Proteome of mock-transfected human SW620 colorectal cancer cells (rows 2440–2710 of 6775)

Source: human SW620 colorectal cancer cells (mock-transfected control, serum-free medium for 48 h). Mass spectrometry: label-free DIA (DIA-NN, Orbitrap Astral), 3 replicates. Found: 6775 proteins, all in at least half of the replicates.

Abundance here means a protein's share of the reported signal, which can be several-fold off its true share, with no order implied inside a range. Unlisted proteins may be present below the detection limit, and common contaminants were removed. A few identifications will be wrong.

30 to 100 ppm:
gene_name	protein_name
AARS2	Alanine--tRNA ligase, mitochondrial
AARSD1	Alanyl-tRNA editing protein Aarsd1
ABCC4	ATP-binding cassette sub-family C member 4
ABCF3	ATP-binding cassette sub-family F member 3
ABHD14B	Putative protein-lysine deacylase ABHD14B
ACAD11	Acyl-CoA dehydrogenase family member 11
ACBD3	Golgi resident protein GCP60
ACOT8	Acyl-coenzyme A thioesterase 8
ACP6	Lysophosphatidic acid phosphatase type 6
ALDH16A1	Aldehyde dehydrogenase family 16 member A1
ALDH6A1	Methylmalonate-semialdehyde/malonate-semialdehyde dehydrogenase [acylating], mitochondrial
AMPD3	AMP deaminase 3
ANXA13	Annexin A13
AP1S2	AP-1 complex subunit sigma-2
AP2A2	AP-2 complex subunit alpha-2
APP	Amyloid-beta precursor protein
ARFIP2	Arfaptin-2
ARR3	Arrestin-C
ASAH1	Acid ceramidase
ASAP2	Arf-GAP with SH3 domain, ANK repeat and PH domain-containing protein 2
ASCC3	Activating signal cointegrator 1 complex subunit 3
ASPSCR1	Tether containing UBX domain for GLUT4
ATL2	Atlastin-2
ATP6V1C1	V-type proton ATPase subunit C 1
ATP6V1D	V-type proton ATPase subunit D
BABAM1	BRISC and BRCA1-A complex member 1
BDH1	D-beta-hydroxybutyrate dehydrogenase, mitochondrial
BRCC3	Lys-63-specific deubiquitinase BRCC36
BRD4	Bromodomain-containing protein 4
C2CD5	C2 domain-containing protein 5
C3	Complement C3
C9orf78	Splicing factor C9orf78
CARHSP1	Calcium-regulated heat-stable protein 1
CASP3	Caspase-3
CBX8	Chromobox protein homolog 8
CCDC127	Coiled-coil domain-containing protein 127
CCDC134	Coiled-coil domain-containing protein 134
CD59	CD59 glycoprotein
CENPH	Centromere protein H
CGNL1	Cingulin-like protein 1
CHKA	Choline kinase alpha
CHMP4A	Charged multivesicular body protein 4a
CHRAC1	Chromatin accessibility complex protein 1
CKMT1A	Creatine kinase U-type, mitochondrial
CLN5	Bis(monoacylglycero)phosphate synthase CLN5
CLPB	Mitochondrial disaggregase
CLTA	Clathrin light chain A
COLGALT2	Procollagen galactosyltransferase 2
COQ6	Ubiquinone biosynthesis monooxygenase COQ6, mitochondrial
CPD	Carboxypeptidase D
CPSF1	Cleavage and polyadenylation specificity factor subunit 1
CRABP2	Cellular retinoic acid-binding protein 2
CRACR2A	EF-hand calcium-binding domain-containing protein 4B
CST7	Cystatin-F
CTCF	Transcriptional repressor CTCF
CUTC	Copper homeostasis protein cutC homolog
CWC15	Spliceosome-associated protein CWC15 homolog
CYP51A1	Lanosterol 14-alpha demethylase
DCUN1D1	DCN1-like protein 1
DHX33	ATP-dependent RNA helicase DHX33
DIMT1	Dimethyladenosine transferase
DLG3	Disks large homolog 3
DNAAF10	Dynein axonemal assembly factor 10
DNAJC17	DnaJ homolog subfamily C member 17
DNHD1	Dynein heavy chain domain-containing protein 1
DOCK7	Dedicator of cytokinesis protein 7
DPP7	Dipeptidyl peptidase 2
DSG2	Desmoglein-2
DUSP12	Dual specificity protein phosphatase 12
EED	Polycomb protein EED
EFNB2	Ephrin-B2
EGLN1	Egl nine homolog 1
ELP3	Elongator complex protein 3
EMC2	ER membrane protein complex subunit 2
ERAP1	Endoplasmic reticulum aminopeptidase 1
ERCC6L	DNA excision repair protein ERCC-6-like
ESRP1	Epithelial splicing regulatory protein 1
EXOC4	Exocyst complex component 4
EXOC8	Exocyst complex component 8
EXOSC4	Exosome complex component RRP41
FAHD1	Oxaloacetate tautomerase FAHD1, mitochondrial
FAM133B	Protein FAM133B
FIP1L1	Pre-mRNA 3'-end-processing factor FIP1
FMC1	Protein FMC1 homolog
FNDC3A	Fibronectin type-III domain-containing protein 3A
FRG1	Protein FRG1
FTO	Alpha-ketoglutarate-dependent dioxygenase FTO
FTSJ3	pre-rRNA 2'-O-ribose RNA methyltransferase FTSJ3
FUCA1	Tissue alpha-L-fucosidase
FXR1	RNA-binding protein FXR1
GABPA	GA-binding protein alpha chain
GALK1	Galactokinase
GALNT2	Polypeptide N-acetylgalactosaminyltransferase 2
GBF1	Golgi-specific brefeldin A-resistance guanine nucleotide exchange factor 1
GCHFR	GTP cyclohydrolase 1 feedback regulatory protein
GEMIN2	Gem-associated protein 2
GET4	Golgi to ER traffic protein 4 homolog
GGT3P/GGT1	Putative glutathione hydrolase 3 proenzyme
GIT1	ARF GTPase-activating protein GIT1
GMFB	Glia maturation factor beta
GNAQ	Guanine nucleotide-binding protein G(q) subunit alpha
GOLIM4	Golgi integral membrane protein 4
GRIPAP1	GRIP1-associated protein 1
GRK2	Beta-adrenergic receptor kinase 1
GSK3B	Glycogen synthase kinase-3 beta
HDAC6	Protein deacetylase HDAC6
HDDC2	5'-deoxynucleotidase HDDC2
HEATR3	HEAT repeat-containing protein 3
HMGCL	Hydroxymethylglutaryl-CoA lyase, mitochondrial
HS2ST1	Heparan sulfate 2-O-sulfotransferase 1
IBA57	Iron-sulfur cluster assembly factor IBA57, mitochondrial
INTS11	Integrator complex subunit 11
INTS14	Integrator complex subunit 14
IRF2BP1	Interferon regulatory factor 2-binding protein 1
IRF2BP2	Interferon regulatory factor 2-binding protein 2
ITPA	Inosine triphosphate pyrophosphatase
JMJD6	Bifunctional arginine demethylase and lysyl-hydroxylase JMJD6
KCNAB2	Voltage-gated potassium channel subunit beta-2
KIAA1217	Sickle tail protein homolog
KIF22	Kinesin-like protein KIF22
KLHDC4	Kelch domain-containing protein 4
LARP4B	La-related protein 4B
LGALS1	Galectin-1
LHPP	Phospholysine phosphohistidine inorganic pyrophosphate phosphatase
LSS	Lanosterol synthase
LTV1	Protein LTV1 homolog
LUC7L	Putative RNA-binding protein Luc7-like 1
MAD1L1	Mitotic spindle assembly checkpoint protein MAD1
MAP1B	Microtubule-associated protein 1B
MAP7D2	MAP7 domain-containing protein 2
MBOAT7	Membrane-bound acylglycerophosphatidylinositol O-acyltransferase MBOAT7
MCRS1	Microspherule protein 1
MEAF6	Chromatin modification-related protein MEAF6
METAP1	Methionine aminopeptidase 1
METTL1	tRNA (guanine-N(7)-)-methyltransferase
MGAT2	Alpha-1,6-mannosyl-glycoprotein 2-beta-N-acetylglucosaminyltransferase
MOV10	Helicase MOV-10
MPZL1	Myelin protein zero-like protein 1
MRPL15	Large ribosomal subunit protein uL15m
MRPL38	Large ribosomal subunit protein mL38
MRPL39	Large ribosomal subunit protein mL39
MRPS35	Small ribosomal subunit protein mS35
MTHFS	5-formyltetrahydrofolate cyclo-ligase
MTRF1L	Peptide chain release factor 1-like, mitochondrial
NACC1	Nucleus accumbens-associated protein 1
NCBP3	Nuclear cap-binding protein subunit 3
NCK1	SH2/SH3 adapter protein NCK1
NCSTN	Nicastrin
NDUFA2	NADH dehydrogenase [ubiquinone] 1 alpha subcomplex subunit 2
NDUFS5	NADH dehydrogenase [ubiquinone] iron-sulfur protein 5
NDUFS8	NADH dehydrogenase [ubiquinone] iron-sulfur protein 8, mitochondrial
NEK9	Serine/threonine-protein kinase Nek9
NELFB	Negative elongation factor B
NEMF	Ribosome quality control complex subunit NEMF
NKAPL/NKAP	NKAP-like protein
NKD1	Protein naked cuticle homolog 1
NOL11	Nucleolar protein 11
NOP53	Ribosome biogenesis protein NOP53
NOTUM	Palmitoleoyl-protein carboxylesterase NOTUM
NRDC	Nardilysin
NSUN4	5-cytosine rRNA methyltransferase NSUN4
NT5C2	Cytosolic purine 5'-nucleotidase
NUDCD3	NudC domain-containing protein 3
ORMDL3	ORM1-like protein 3
PAPOLA	Poly(A) polymerase alpha
PBK	Lymphokine-activated killer T-cell-originated protein kinase
PCNP	PEST proteolytic signal-containing nuclear protein
PDF	Peptide deformylase, mitochondrial
PDIA5	Protein disulfide-isomerase A5
PDPR	Pyruvate dehydrogenase phosphatase regulatory subunit, mitochondrial
PELO	Protein pelota homolog
PGM2L1	Glucose 1,6-bisphosphate synthase
PHC2	Polyhomeotic-like protein 2
PHF23	PHD finger protein 23
PHYHIPL	Phytanoyl-CoA hydroxylase-interacting protein-like
PIP4K2A	Phosphatidylinositol 5-phosphate 4-kinase type-2 alpha
PLD3	5'-3' exonuclease PLD3
PLOD1	Procollagen-lysine,2-oxoglutarate 5-dioxygenase 1
POLD2	DNA polymerase delta subunit 2
POLR2G	DNA-directed RNA polymerase II subunit RPB7
PPFIA1	Liprin-alpha-1
PPL	Periplakin
PPP1R10	Serine/threonine-protein phosphatase 1 regulatory subunit 10
PPP2R1B	Serine/threonine-protein phosphatase 2A 65 kDa regulatory subunit A beta isoform
PPP2R5E	Serine/threonine-protein phosphatase 2A 56 kDa regulatory subunit epsilon isoform
PRDM10	PR domain zinc finger protein 10
PRDM16	Histone-lysine N-methyltransferase PRDM16
PRPF38A	Pre-mRNA-splicing factor 38A
RAB6D/RAB6C	Ras-related protein Rab-6D
RAB9A	Ras-related protein Rab-9A
RAD21	Double-strand-break repair protein rad21 homolog
RAD23B	UV excision repair protein RAD23 homolog B
RCL1	RNA 3'-terminal phosphate cyclase-like protein
RHOT1	Mitochondrial Rho GTPase 1
RIDA	2-iminobutanoate/2-iminopropanoate deaminase
RNF113A	E3 ubiquitin-protein ligase RNF113A
RNF20	E3 ubiquitin-protein ligase BRE1A
RNF214	RING finger protein 214
RP2	Protein XRP2
RPA3	Replication protein A 14 kDa subunit
RPP25	Ribonuclease P protein subunit p25
RRP15	RRP15-like protein
RTF2	Replication termination factor 2
SAFB2	Scaffold attachment factor B2
SCAMP3	Secretory carrier-associated membrane protein 3
SCAMP4	Secretory carrier-associated membrane protein 4
SEC24A	Protein transport protein Sec24A
SEPTIN6	Septin-6
SF3B5	Splicing factor 3B subunit 5
SH2D4A	SH2 domain-containing protein 4A
SIN3A	Paired amphipathic helix protein Sin3a
SLBP	Histone RNA hairpin-binding protein
SLC27A4	Long-chain fatty acid transport protein 4
SLC30A1	Proton-coupled zinc antiporter SLC30A1
SLC35C1	GDP-fucose transporter 1
SLC37A4	Glucose-6-phosphate exchanger SLC37A4
SLTM	SAFB-like transcription modulator
SPATS2L	SPATS2-like protein
STK10	Serine/threonine-protein kinase 10
STK39	STE20/SPS1-related proline-alanine-rich protein kinase
STK4	Serine/threonine-protein kinase 4
STXBP1	Syntaxin-binding protein 1
STXBP3	Syntaxin-binding protein 3
SUPT16H	FACT complex subunit SPT16
SURF6	Surfeit locus protein 6
SYT1	Synaptotagmin-1
TASOR	Protein TASOR
TFCP2	Alpha-globin transcription factor CP2
TFIP11	Tuftelin-interacting protein 11
THG1L	Probable tRNA(His) guanylyltransferase
THOC7	THO complex subunit 7
THUMPD3	tRNA (guanine(6)-N(2))-methyltransferase THUMP3
TMUB1	Transmembrane and ubiquitin-like domain-containing protein 1
TNPO3	Transportin-3
TOMM20	Mitochondrial import receptor subunit TOM20 homolog
TP53I3	Quinone oxidoreductase PIG3
TRAPPC2L	Trafficking protein particle complex subunit 2-like protein
TRIP12	E3 ubiquitin-protein ligase TRIP12
TRMT11	tRNA (guanine(10)-N(2))-methyltransferase TRMT11
TRUB1	Pseudouridylate synthase TRUB1
TTC27	Tetratricopeptide repeat protein 27
TUBGCP2	Gamma-tubulin complex component 2
TUBGCP3	Gamma-tubulin complex component 3
TXNL4A	Thioredoxin-like protein 4A
UBAP2	Ubiquitin-associated protein 2
UBE3C	Ubiquitin-protein ligase E3C
UBE4A	Ubiquitin conjugation factor E4 A
UBTF	Nucleolar transcription factor 1
UGGT2	UDP-glucose:glycoprotein glucosyltransferase 2
UNC119B	Protein unc-119 homolog B
UNC45A	Protein unc-45 homolog A
URB1	Nucleolar pre-ribosomal-associated protein 1
URB2	Unhealthy ribosome biogenesis protein 2 homolog
USP47	Ubiquitin carboxyl-terminal hydrolase 47
UTP25	U3 small nucleolar RNA-associated protein 25 homolog
VASP	Vasodilator-stimulated phosphoprotein
VAV2	Guanine nucleotide exchange factor VAV2
VTI1A	Vesicle transport through interaction with t-SNAREs homolog 1A
WARS2	Tryptophan--tRNA ligase, mitochondrial
WASF2	Actin-binding protein WASF2
WDHD1	WD repeat and HMG-box DNA-binding protein 1
WDR70	WD repeat-containing protein 70
WDR75	WD repeat-containing protein 75
WTAP	Pre-mRNA-splicing regulator WTAP
WWC1	Protein KIBRA
YEATS4	YEATS domain-containing protein 4
YME1L1	ATP-dependent zinc metalloprotease YME1L1
ZC3H11A	Zinc finger CCCH domain-containing protein 11A
ZFPL1	Zinc finger protein-like 1
ZFYVE19	Abscission/NoCut checkpoint regulator
ZNF112	Zinc finger protein 112